## Ubiquitin carboxyl-terminal hydrolase Usp2 (Usp2), Drosophila melanogaster [Q8IQ27]

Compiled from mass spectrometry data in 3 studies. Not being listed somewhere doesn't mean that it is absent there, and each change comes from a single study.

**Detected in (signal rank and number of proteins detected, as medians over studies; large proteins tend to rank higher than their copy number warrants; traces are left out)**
testis [no. 2700 of 5700 (1 study)]
larva [no. 3100 of 5000 (1 study)]
prepupa [no. 3700 of 6900 (1 study)]

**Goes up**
salm knockdown vs wild type [indirect flight muscles of adult Drosophila melanogaster]: 2.6-fold (n=2)

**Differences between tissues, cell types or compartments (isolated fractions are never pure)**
jump muscle vs flight muscle [Drosophila melanogaster]: 4.3-fold higher (n=2)